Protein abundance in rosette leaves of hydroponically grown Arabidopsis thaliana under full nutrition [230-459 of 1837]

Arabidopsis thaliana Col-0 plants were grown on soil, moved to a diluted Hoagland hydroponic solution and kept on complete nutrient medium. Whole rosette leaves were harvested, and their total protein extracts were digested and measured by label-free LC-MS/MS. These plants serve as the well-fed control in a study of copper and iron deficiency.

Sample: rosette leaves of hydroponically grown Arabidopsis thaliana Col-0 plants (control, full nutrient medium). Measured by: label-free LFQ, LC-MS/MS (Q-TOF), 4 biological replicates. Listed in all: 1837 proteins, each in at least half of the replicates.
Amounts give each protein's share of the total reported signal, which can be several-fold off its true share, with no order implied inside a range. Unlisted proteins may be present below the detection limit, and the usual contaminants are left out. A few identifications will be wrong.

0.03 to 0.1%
ACBP6 (Acyl-CoA-binding domain-containing protein 6); ACLB-1 (ATP-citrate synthase beta chain protein 1); ACO3 (Aconitate hydratase 3, mitochondrial); ACR11 (ACT domain-containing protein ACR11); ADF3 (Actin-depolymerizing factor 3); ADG2 (Glucose-1-phosphate adenylyltransferase large subunit 1, chloroplastic); AED3 (Aspartyl protease AED3); AHA1 (ATPase 1, plasma membrane-type); AKR2A (Ankyrin repeat domain-containing protein 2A); ALAAT1 (Alanine aminotransferase 1, mitochondrial); ALDH2B4 (Aldehyde dehydrogenase family 2 member B4, mitochondrial); ANN1 (Annexin D1); APA1 (Aspartic proteinase A1); APXS (L-ascorbate peroxidase S, chloroplastic/mitochondrial); ARF2-A/ARF1/ARF2-B (ADP-ribosylation factor 2-A); ASP2 (Aspartate aminotransferase, cytoplasmic isozyme 1); At1g07660 (Histone H4); At1g09310 (T31J12.3 protein); At1g16080 (Nuclear protein); At1g23190 (Probable phosphoglucomutase, cytoplasmic 1); At1g29660 (GDSL esterase/lipase At1g29660); At1g29670 (GDSL esterase/lipase At1g29670); At1g29880 (Glycine--tRNA ligase, mitochondrial 1); At1g54690/At1g08880 (Probable histone H2AXb); At1g54780 (UPF0603 protein At1g54780, chloroplastic); At1g62780 (Dimethylallyl, adenosine tRNA methylthiotransferase); At1g75040 (Pathogenesis-related protein 5); At2g20420 (Succinate--CoA ligase [ADP-forming] subunit beta, mitochondrial).
At2g21530 (At2g21530); At2g21870 (Probable ATP synthase 24 kDa subunit, mitochondrial); At2g44920 (Thylakoid lumenal 15 kDa protein 1, chloroplastic); At3g02730 (Thioredoxin F1, chloroplastic); At3g08740 (Elongation factor P (EF-P) family protein); At3g15360 (Thioredoxin M4, chloroplastic); At3g26450 (Major latex protein, putative); At3g46030/At5g22880/At1g07790/… (Histone H2B.7); At3g47520 (Malate dehydrogenase, chloroplastic); At3g52300 (ATP synthase subunit d, mitochondrial); At3g63540 (Thylakoid lumenal 19 kDa protein, chloroplastic); At4g18440 (Adenylosuccinate lyase); At5g02240 (Uncharacterized protein At5g02240); At5g14910 (AT5g14910/F2G14_30); At5g28840 (GDP-mannose 3,5-epimerase); AVP1 (Pyrophosphate-energized vacuolar membrane proton pump 1); BG2 (Glucan endo-1,3-beta-glucosidase, acidic isoform); BGLU18 (Beta-D-glucopyranosyl abscisate beta-glucosidase); BTR1 (Protein BTR1); CAC2 (Biotin carboxylase, chloroplastic); CAC3 (Acetyl-coenzyme A carboxylase carboxyl transferase subunit alpha, chloroplastic); CAD9 (Probable cinnamyl alcohol dehydrogenase 9); CARB (Carbamoyl phosphate synthase arginine-specific large chain, chloroplastic); CBBY (CBBY-like protein); CCaP1 (Cytosolic calcium-binding protein 1); CDSP32 (Thioredoxin-like protein CDSP32, chloroplastic); CHC1 (Clathrin heavy chain 1); CHLM (Magnesium protoporphyrin IX methyltransferase, chloroplastic).
CLPP4 (ATP-dependent Clp protease proteolytic subunit 4, chloroplastic); CLPP5 (ATP-dependent Clp protease proteolytic subunit 5, chloroplastic); CNX1 (Calnexin homolog 1); COR15B (Protein COLD-REGULATED 15B, chloroplastic); COX6B-1 (Cytochrome c oxidase subunit 6b-1); CP12-2 (Calvin cycle protein CP12-2, chloroplastic); CP31A (31 kDa ribonucleoprotein, chloroplastic); CPN10-2 (10 kDa chaperonin 2, chloroplastic); CPX1 (Coproporphyrinogen-III oxidase 1, chloroplastic); CRD1 (Magnesium-protoporphyrin IX monomethyl ester [oxidative] cyclase, chloroplastic); CRT1 (Calreticulin-1); CURT1A (Protein CURVATURE THYLAKOID 1A, chloroplastic); CYFBP (Fructose-1,6-bisphosphatase, cytosolic); CYP18-3 (Peptidyl-prolyl cis-trans isomerase CYP18-3); CYS1 (Cysteine proteinase inhibitor 1); CYSC1 (Bifunctional L-3-cyanoalanine synthase/cysteine synthase C1, mitochondrial); DAP (LL-diaminopimelate aminotransferase, chloroplastic); DTC (Mitochondrial dicarboxylate/tricarboxylate transporter DTC); EMB2360 (Glutathione reductase, chloroplastic); ENH1 (Rubredoxin family protein); FBA3 (Fructose-bisphosphate aldolase 3, chloroplastic); FBA6 (Fructose-bisphosphate aldolase 6, cytosolic); FD2 (Ferredoxin-2, chloroplastic); FDH1 (Formate dehydrogenase, chloroplastic/mitochondrial); FKBP16-3 (Peptidyl-prolyl cis-trans isomerase FKBP16-3, chloroplastic); FLA8 (Fasciclin-like arabinogalactan protein 8); FNRL (F9L1.8 protein); GAD2 (Glutamate decarboxylase 2).
GAPC2 (Glyceraldehyde-3-phosphate dehydrogenase GAPC2, cytosolic); GDPDL1 (Glycerophosphodiester phosphodiesterase GDPDL1); GEP (Probable glutamyl endopeptidase, chloroplastic); GLDP2 (Glycine dehydrogenase (decarboxylating) 2, mitochondrial); GLYR1 (Glyoxylate/succinic semialdehyde reductase 1); GPX1 (Phospholipid hydroperoxide glutathione peroxidase 1, chloroplastic); GRF10 (14-3-3-like protein GF14 epsilon); GRF3 (14-3-3-like protein GF14 psi); GRF6 (14-3-3-like protein G-BOX factor 14 lambda); GRF9 (14-3-3-like protein GF14 mu); grpE (GrpE protein homolog); GRXC2 (Glutaredoxin-C2); GSA1 (Glutamate-1-semialdehyde 2,1-aminomutase 1, chloroplastic); GSH1 (Glutamate--cysteine ligase, chloroplastic); GSTF10 (Glutathione S-transferase F10); GSTL3 (Glutathione S-transferase L3); GSTU19 (Glutathione S-transferase U19); HBP1 (At1g17100); HEMB1 (Delta-aminolevulinic acid dehydratase 1, chloroplastic); HEME2 (Uroporphyrinogen decarboxylase 2, chloroplastic); HSP70-7 (Heat shock 70 kDa protein 7, chloroplastic); HSP70-9 (Heat shock 70 kDa protein 9, mitochondrial); IIL1 (3-isopropylmalate dehydratase large subunit, chloroplastic); IMDH1 (3-isopropylmalate dehydrogenase 1, chloroplastic); ISPG (4-hydroxy-3-methylbut-2-en-1-yl diphosphate synthase (ferredoxin), chloroplastic); JAL35 (Jacalin-related lectin 35); LEA26 (At2g44060); LTA2 (Dihydrolipoyllysine-residue acetyltransferase component 4 of pyruvate dehydrogenase complex, chloroplastic).
MED14 (Mediator of RNA polymerase II transcription subunit 14); MET1 (Protein MET1, chloroplastic); METK3 (S-adenosylmethionine synthase 3); MLP423 (MLP-like protein 423); MPA1 (Puromycin-sensitive aminopeptidase); MPH1 (Protein MAINTENANCE OF PSII UNDER HIGH LIGHT 1); MPPalpha1 (Probable mitochondrial-processing peptidase subunit alpha-1, mitochondrial); MPPbeta (Probable mitochondrial-processing peptidase subunit beta, mitochondrial); MS2 (5-methyltetrahydropteroyltriglutamate--homocysteine methyltransferase 2); NDPK2 (Nucleoside diphosphate kinase II, chloroplastic); NIT1/NIT2 (Nitrilase 1); OOP (Organellar oligopeptidase A, chloroplastic/mitochondrial); PAE1 (Proteasome subunit alpha type-5-A); PAP1 (Probable plastid-lipid-associated protein 1, chloroplastic); PAP3 (Probable plastid-lipid-associated protein 3, chloroplastic); PATL1 (Patellin-1); PCAP1 (Plasma membrane-associated cation-binding protein 1); PDH2 (Pyruvate dehydrogenase E1 component subunit beta-1, mitochondrial); PDIL1-1 (Protein disulfide isomerase-like 1-1); PDX11 (Pyridoxal 5'-phosphate synthase subunit PDX1.1); PED1 (3-ketoacyl-CoA thiolase 2, peroxisomal); PETE (Plastocyanin minor isoform, chloroplastic); PGD3 (6-phosphogluconate dehydrogenase, decarboxylating 3, chloroplastic); PGDH1 (D-3-phosphoglycerate dehydrogenase 1, chloroplastic); PGM2 (Probable 2,3-bisphosphoglycerate-independent phosphoglycerate mutase 2); PGMP (Phosphoglucomutase, chloroplastic); PGRL1A (PGR5-like protein 1A, chloroplastic); PHS1 (Alpha-glucan phosphorylase 1).
PLDALPHA1 (Phospholipase D alpha 1); PME3 (Pectinesterase/pectinesterase inhibitor 3); PORC (Protochlorophyllide reductase C, chloroplastic); PRF1 (Profilin-1); PRF2 (Profilin-2); PRXIIF (Peroxiredoxin-2F, mitochondrial); PSAE2 (Photosystem I reaction center subunit IV B, chloroplastic); PSAG (Photosystem I reaction center subunit V, chloroplastic); PSB33 (Rieske (2Fe-2S) domain-containing protein); PSRP2 (Small ribosomal subunit protein cS22); RACK1A (Small ribosomal subunit protein RACK1z); RAN3/RAN2/RAN1 (GTP-binding nuclear protein Ran-3); RBG8 (Glycine-rich RNA-binding protein 8); RD21A (Cysteine proteinase RD21A); RGGC (RGG repeats nuclear RNA binding protein C); RGP2 (UDP-arabinopyranose mutase 2); RH3 (DEAD-box ATP-dependent RNA helicase 3, chloroplastic); RPL10 (Large ribosomal subunit protein uL10c); RPL11A/RPL11B (Large ribosomal subunit protein uL5z); RPL13B (Large ribosomal subunit protein eL13z); rpl14 (Large ribosomal subunit protein uL14c); RPL15B/RPL15A (Large ribosomal subunit protein eL15y); RPL18C/RPL18B (Large ribosomal subunit protein eL18x); RPL21 (Large ribosomal subunit protein bL21c); RPL22B (Large ribosomal subunit protein eL22z); RPL23A (Large ribosomal subunit protein uL14x/uL14z/uL14y); RPL24 (Large ribosomal subunit protein uL24c); RPL28A (Large ribosomal subunit protein eL28z).
RPL31 (Large ribosomal subunit protein bL31c); RPL4 (Large ribosomal subunit protein uL4c); RPL4D (Large ribosomal subunit protein uL4y); RPL5 (Large ribosomal subunit protein uL5c); RPL7AA (Large ribosomal subunit protein eL8z); RPL7B (Large ribosomal subunit protein uL30y); RPL8A (Large ribosomal subunit protein uL2z); RPL9 (Large ribosomal subunit protein bL9c); RPL9B (Large ribosomal subunit protein uL6z/uL6y); RPP1A (Large ribosomal subunit protein P1w); RPP1C (Large ribosomal subunit protein P1y); RPP2A (Large ribosomal subunit protein P2z); RPP2B (Large ribosomal subunit protein P2y); RPS12A (Small ribosomal subunit protein eS12z); RPS12C (Small ribosomal subunit protein eS12y); RPS14B (Small ribosomal subunit protein uS11y); RPS15D/RPS15A (Small ribosomal subunit protein uS19x); RPS16-1 (Small ribosomal subunit protein bS16cy); RPS16C/RPS16B (Small ribosomal subunit protein uS9x); RPS17 (Small ribosomal subunit protein uS17c); RPS19A (Small ribosomal subunit protein eS19z); RPS20 (Small ribosomal subunit protein bS20c); RPS20A (Small ribosomal subunit protein uS10z/uS10x); RPS2C (Small ribosomal subunit protein uS5x); RPS3AA (Small ribosomal subunit protein eS1z); RPS4A/RPS4D/RPS4B (Small ribosomal subunit protein eS4z); rps5 (Small ribosomal subunit protein uS5c); RPS5B (Small ribosomal subunit protein uS7y).
RPS7C (Small ribosomal subunit protein eS7x); RPT5A/RPT5B (26S proteasome regulatory subunit 6A homolog A); RRF (Ribosome-recycling factor, chloroplastic); SAHH2 (Adenosylhomocysteinase 2); SBT1.4 (Subtilisin-like protease SBT1.4); SFGH (S-formylglutathione hydrolase); SIR (Assimilatory sulfite reductase (ferredoxin), chloroplastic); STIC2 (Nucleoid-associated protein At2g24020, chloroplastic); STR4 (Rhodanese-like domain-containing protein 4, chloroplastic); SVR3 (Elongation factor family protein); T12E18_90 (AT3g54400/T12E18_90); THFS (Formate--tetrahydrofolate ligase); TIC110 (Protein TIC110, chloroplastic); TIG (Trigger factor-like protein TIG, Chloroplastic); TL17 (Thylakoid lumenal 17.4 kDa protein, chloroplastic); TRX3 (Thioredoxin H3); TUBA3/TUBA5 (Tubulin alpha-3 chain); TUBB4 (Tubulin beta-4 chain); TUBB5 (Tubulin beta-5 chain); UGD2 (UDP-glucose 6-dehydrogenase 2); VDAC1 (Mitochondrial outer membrane protein porin 1); VDAC3 (Mitochondrial outer membrane protein porin 3); VHA-C (V-type proton ATPase subunit C); VIPP1 (Membrane-associated protein VIPP1, chloroplastic); YCF54 (Protein YCF54, chloroplastic).

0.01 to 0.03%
ARGAH2 (Arginase 2, chloroplastic/mitochondrial); At4g10480 (Nascent polypeptide-associated complex subunit alpha-like protein 4); At4g38220 (Aminoacylase-1); AXS2 (UDP-D-apiose/UDP-D-xylose synthase 2); PAE7 (Pectin acetylesterase 7); PDIL1-2 (Protein disulfide isomerase-like 1-2); PDIL2-1 (Protein disulfide-isomerase like 2-1); RPL30C/RPL30A (Large ribosomal subunit protein eL30x); SDH (Sorbitol dehydrogenase).